== ZEAMMB73_Zm00001d028709 – Ascorbate peroxidase homolog3 in Zea mays [A0A1D6JYW7] ==

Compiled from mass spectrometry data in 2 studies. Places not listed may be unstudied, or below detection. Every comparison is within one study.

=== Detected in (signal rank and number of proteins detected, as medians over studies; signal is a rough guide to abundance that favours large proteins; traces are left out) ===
leaf (Zea mays with Bipolaris maydis) [#51 of 680 (1 study)]
callus [#91 of 1400 (1 study)]
embryo [#210 of 1700 (1 study)]

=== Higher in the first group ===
callus induced from immature embryo (one month) vs immature embryo [callus induced in culture from immature zygotic embryos of maize Tuxpeño VS-535 vs immature zygotic embryos of maize Tuxpeño VS-535]: 2.1× (n=3)
callus induced from mature embryo (one month) vs mature embryo [callus induced in culture from mature zygotic embryos of maize Tuxpeño VS-535 vs mature zygotic embryos of maize Tuxpeño VS-535]: 1.9× (n=3)

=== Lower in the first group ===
mature embryo vs immature embryo [mature zygotic embryos of maize Tuxpeño VS-535 vs immature zygotic embryos of maize Tuxpeño VS-535]: 1.7× (n=3)